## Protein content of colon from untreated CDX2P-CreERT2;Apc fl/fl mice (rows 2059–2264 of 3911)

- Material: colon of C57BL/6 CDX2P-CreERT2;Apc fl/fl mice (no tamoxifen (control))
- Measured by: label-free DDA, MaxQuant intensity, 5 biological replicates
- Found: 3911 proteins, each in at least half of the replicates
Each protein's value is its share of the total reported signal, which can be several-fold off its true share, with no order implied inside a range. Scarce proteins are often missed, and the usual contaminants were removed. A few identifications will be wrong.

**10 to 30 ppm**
- Acad8 (Isobutyryl-CoA dehydrogenase, mitochondrial)
- Akap13 (A-kinase anchor protein 13)
- Anks4b (Ankyrin repeat and SAM domain-containing protein 4B)
- Anpep (Aminopeptidase N)
- Anxa8 (Annexin A8)
- Ap3m1 (AP-3 complex subunit mu-1)
- Apob (Apolipoprotein B-100)
- Appl1 (DCC-interacting protein 13-alpha)
- Arhgap17 (Rho GTPase-activating protein 17)
- Arhgef1 (Rho guanine nucleotide exchange factor 1)
- Arih1 (E3 ubiquitin-protein ligase ARIH1)
- Armc10 (Armadillo repeat-containing protein 10)
- Atp6v1g1 (V-type proton ATPase subunit G 1)
- Atxn2l (Ataxin-2-like protein)
- Aup1 (Lipid droplet-regulating VLDL assembly factor AUP1)
- Bag1 (BAG family molecular chaperone regulator 1)
- Bag6 (Large proline-rich protein BAG6)
- Baiap2l2 (BAR/IMD domain-containing adapter protein 2-like 2)
- Bax (Apoptosis regulator BAX)
- Bcas1 (Breast carcinoma-amplified sequence 1 homolog)
- Bysl (Bystin)
- C1galt1c1 (C1GALT1-specific chaperone 1)
- Camk2g (Calcium/calmodulin-dependent protein kinase type II subunit gamma)
- Cbx1 (Chromobox protein homolog 1)
- Cd44 (CD44 antigen)
- Cdc42bpb (Serine/threonine-protein kinase MRCK beta)
- Cers2 (Ceramide synthase 2)
- Chmp1b1 (Charged multivesicular body protein 1B1)
- Chmp2a (Charged multivesicular body protein 2a)
- Chtop (Chromatin target of PRMT1 protein)
- Ckap5 (Cytoskeleton-associated protein 5)
- Clip2 (CAP-Gly domain-containing linker protein 2)
- Clptm1 (Putative lipid scramblase CLPTM1)
- Copg2 (Coatomer subunit gamma-2)
- Cps1 (Carbamoyl-phosphate synthase [ammonia], mitochondrial)
- Cspg4 (Chondroitin sulfate proteoglycan 4)
- Cul4a (Cullin-4A)
- Dctn3 (Dynactin subunit 3)
- Ddah2 (Putative hydrolase DDAH2)
- Ddi2 (Protein DDI1 homolog 2)
- Ddrgk1 (DDRGK domain-containing protein 1)
- Dhrs7b (Dehydrogenase/reductase SDR family member 7B)
- Dlg1 (Disks large homolog 1)
- Dnajc10 (DnaJ homolog subfamily C member 10)
- Dnajc2 (DnaJ homolog subfamily C member 2)
- Dnmt1 (DNA (cytosine-5)-methyltransferase 1)
- Drg1 (Developmentally-regulated GTP-binding protein 1)
- Dynlt1 (Dynein light chain Tctex-type 1)
- Efl1 (Elongation factor-like GTPase 1)
- Eif2b2 (Translation initiation factor eIF2B subunit beta)
- Enoph1 (Enolase-phosphatase E1)
- Epx (Eosinophil peroxidase)
- Erbin (Erbin)
- Erh (Enhancer of rudimentary homolog)
- Esrp1 (Epithelial splicing regulatory protein 1)
- Exd2 (Exonuclease 3'-5' domain-containing protein 2)
- Fads2 (Acyl-CoA 6-desaturase)
- Fahd1 (Oxaloacetate tautomerase FAHD1, mitochondrial)
- Fech (Ferrochelatase, mitochondrial)
- Fermt1 (Fermitin family homolog 1)
- Fermt3 (Fermitin family homolog 3)
- Flot2 (Flotillin-2)
- Fxr1 (RNA-binding protein FXR1)
- Gabarap (Gamma-aminobutyric acid receptor-associated protein)
- Gak (Cyclin-G-associated kinase)
- Galns (N-acetylgalactosamine-6-sulfatase)
- Galnt3 (Polypeptide N-acetylgalactosaminyltransferase 3)
- Gar1 (H/ACA ribonucleoprotein complex subunit 1)
- Gba1 (Lysosomal acid glucosylceramidase)
- Gbp6 (Guanylate-binding protein 6)
- Gcat (2-amino-3-ketobutyrate coenzyme A ligase, mitochondrial)
- Get3 (ATPase GET3)
- Gfap (Glial fibrillary acidic protein)
- Gltp (Glycolipid transfer protein)
- Gm2a (Ganglioside GM2 activator)
- Gnaq (Guanine nucleotide-binding protein G(q) subunit alpha)
- Gtpbp1 (GTP-binding protein 1)
- Hdhd3 (Haloacid dehalogenase-like hydrolase domain-containing protein 3)
- Hmgn1 (Non-histone chromosomal protein HMG-14)
- Hspb6 (Heat shock protein beta-6)
- Ifih1 (Interferon-induced helicase C domain-containing protein 1)
- Ifitm3 (Interferon-induced transmembrane protein 3)
- Igkv12-41 (Immunoglobulin kappa chain variable 12-41)
- Ilvbl (2-hydroxyacyl-CoA lyase 2)
- Isoc2a (Isochorismatase domain-containing protein 2A)
- Itga2 (Integrin alpha-2)
- Itgb2 (Integrin beta-2)
- Jagn1 (Protein jagunal homolog 1)
- Kpna6 (Importin subunit alpha-7)
- Lama5 (Laminin subunit alpha-5)
- Lamb1 (Laminin subunit beta-1)
- Lamb2 (Laminin subunit beta-2)
- Larp4 (La-related protein 4)
- Lrrc41 (Leucine-rich repeat-containing protein 41)
- Lrrfip1 (Leucine-rich repeat flightless-interacting protein 1)
- Lrriq1 (Leucine-rich repeat- and IQ domain-containing protein 1)
- Lsp1 (Lymphocyte-specific protein 1)
- Macf1 (Microtubule-actin cross-linking factor 1, isoforms 1/2/3/4)
- Magt1 (Dolichyl-diphosphooligosaccharide--protein glycosyltransferase subunit MAGT1)
- Map2k3 (Dual specificity mitogen-activated protein kinase kinase 3)
- Map7 (Ensconsin)
- Mccc2 (Methylcrotonoyl-CoA carboxylase beta chain, mitochondrial)
- Mettl26 (Methyltransferase-like 26)
- Mia3 (Transport and Golgi organization protein 1 homolog)
- Micos13 (MICOS complex subunit MIC13)
- Mindy1 (Ubiquitin carboxyl-terminal hydrolase MINDY-1)
- Mob1a/Mob1b (MOB kinase activator 1A)
- Mpdu1 (Mannose-P-dolichol utilization defect 1 protein)
- Mrpl4 (Large ribosomal subunit protein uL4m)
- Mrpl45 (Large ribosomal subunit protein mL45)
- Mrpl46 (Large ribosomal subunit protein mL46)
- Mrps22 (Small ribosomal subunit protein mS22)
- Mrps30 (Large ribosomal subunit protein mL65)
- Msh2 (DNA mismatch repair protein Msh2)
- Msmo1 (Methylsterol monooxygenase 1)
- Mtpn (Myotrophin)
- Mtx2 (Metaxin-2)
- Mustn1 (Musculoskeletal embryonic nuclear protein 1)
- Mybpc2 (Myosin-binding protein C, fast-type)
- Myom1 (Myomesin-1)
- Naa50 (N-alpha-acetyltransferase 50)
- Nadk2 (NAD kinase 2, mitochondrial)
- Nagk (N-acetyl-D-glucosamine kinase)
- Ndufb1 (NADH dehydrogenase [ubiquinone] 1 beta subcomplex subunit 1)
- Nmral1 (NmrA-like family domain-containing protein 1)
- Nolc1 (Nucleolar and coiled-body phosphoprotein 1)
- Nub1 (NEDD8 ultimate buster 1)
- Nudt16 (U8 snoRNA-decapping enzyme)
- Nudt19 (Acyl-coenzyme A diphosphatase NUDT19)
- Nudt4 (Diphosphoinositol polyphosphate phosphohydrolase 2)
- Nup98 (Nuclear pore complex protein Nup98-Nup96)
- Ogfr (Opioid growth factor receptor)
- Ogt (UDP-N-acetylglucosamine--peptide N-acetylglucosaminyltransferase 110 kDa subunit)
- Orm1 (Alpha-1-acid glycoprotein 1)
- P01843 (Ig lambda-1 chain C region)
- Parp4 (Protein mono-ADP-ribosyltransferase PARP4)
- Pcnp (PEST proteolytic signal-containing nuclear protein)
- Pcyt1a (Choline-phosphate cytidylyltransferase A)
- Pdcl3 (Phosducin-like protein 3)
- Pde5a (cGMP-specific 3',5'-cyclic phosphodiesterase)
- Pdzd11 (PDZ domain-containing protein 11)
- Pgrmc2 (Membrane-associated progesterone receptor component 2)
- Phka1 (Phosphorylase b kinase regulatory subunit alpha, skeletal muscle isoform)
- Pigs (GPI-anchor transamidase component PIGS)
- Pigt (GPI-anchor transamidase component PIGT)
- Plcd1 (1-phosphatidylinositol 4,5-bisphosphate phosphodiesterase delta-1)
- Plg (Plasminogen)
- Pnpo (Pyridoxine-5'-phosphate oxidase)
- Ppp4r3a (Serine/threonine-protein phosphatase 4 regulatory subunit 3A)
- Prcp (Lysosomal Pro-X carboxypeptidase)
- Preb (Guanine nucleotide-exchange factor SEC12)
- Prkca (Protein kinase C alpha type)
- Prpf40a (Pre-mRNA-processing factor 40 homolog A)
- Prpsap2 (Phosphoribosyl pyrophosphate synthase-associated protein 2)
- Ptges2 (Prostaglandin E synthase 2)
- Ptgis (Prostacyclin synthase)
- Pwp2 (Periodic tryptophan protein 2 homolog)
- Rala (Ras-related protein Ral-A)
- Ralgapb (Ral GTPase-activating protein subunit beta)
- Rdh11 (Retinol dehydrogenase 11)
- Satb2 (DNA-binding protein SATB2)
- Sephs1 (Selenide, water dikinase 1)
- Septin6 (Septin-6)
- Setd3 (Actin-histidine N-methyltransferase)
- Sf3b6 (Splicing factor 3B subunit 6)
- Sgcd (Delta-sarcoglycan)
- Shtn1 (Shootin-1)
- Slc35a1 (CMP-sialic acid transporter)
- Slc35c1 (GDP-fucose transporter 1)
- Slc39a7 (Zinc transporter SLC39A7)
- Slc6a14 (Sodium- and chloride-dependent neutral and basic amino acid transporter B(0+))
- Snap23 (Synaptosomal-associated protein 23)
- Sptlc2 (Serine palmitoyltransferase 2)
- Src (Proto-oncogene tyrosine-protein kinase Src)
- Stx7 (Syntaxin-7)
- Stxbp1 (Syntaxin-binding protein 1)
- Sult1c2 (Sulfotransferase 1C2)
- Sun2 (SUN domain-containing protein 2)
- Syk (Tyrosine-protein kinase SYK)
- Sympk (Symplekin)
- Taok3 (Serine/threonine-protein kinase TAO3)
- Tbcb (Tubulin-folding cofactor B)
- Tbl2 (Transducin beta-like protein 2)
- Thoc2 (THO complex subunit 2)
- Thy1 (Thy-1 membrane glycoprotein)
- Tial1 (Nucleolysin TIAR)
- Tmem214 (Transmembrane protein 214)
- Tmlhe (Trimethyllysine dioxygenase, mitochondrial)
- Tmx2 (Thioredoxin-related transmembrane protein 2)
- Tnc (Tenascin)
- Tnpo3 (Transportin-3)
- Tomm34 (Mitochondrial import receptor subunit TOM34)
- Tor1aip1 (Torsin-1A-interacting protein 1)
- Tppp (Tubulin polymerization-promoting protein)
- Trnt1 (CCA tRNA nucleotidyltransferase 1, mitochondrial)
- U2surp (U2 snRNP-associated SURP motif-containing protein)
- Uba6 (Ubiquitin-like modifier-activating enzyme 6)
- Ublcp1 (Ubiquitin-like domain-containing CTD phosphatase 1)
- Ubqln2 (Ubiquilin-2)
- Ubxn1 (UBX domain-containing protein 1)
- Uchl5 (Ubiquitin carboxyl-terminal hydrolase isozyme L5)
- Umps (Uridine 5'-monophosphate synthase)
- Usp7 (Ubiquitin carboxyl-terminal hydrolase 7)
- Vbp1 (Prefoldin subunit 3)
- Vps25 (Vacuolar protein-sorting-associated protein 25)
- Vrk1 (Serine/threonine-protein kinase VRK1)